**NP_001230363.1, tubulin beta-2B chain in Sus scrofa**

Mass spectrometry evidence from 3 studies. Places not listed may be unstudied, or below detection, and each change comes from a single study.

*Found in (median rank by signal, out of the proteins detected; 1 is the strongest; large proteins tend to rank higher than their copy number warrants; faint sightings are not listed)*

- skeletal muscle [no. 370 of 1800 (2 studies, 280 to 460)]
- muscle satellite cells [no. 730 of 2700 (1 study)]
- skeletal muscle (upper arm) [no. 810 of 1600 (1 study)]
- skeletal muscle (thigh) [no. 850 of 1700 (1 study)]
- heart [no. 910 of 1700 (1 study)]

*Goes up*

- skeletal muscle of domestic pigs | DMD exon 52 deletion vs wild type, younger than 1 week | 2.9× (n=4)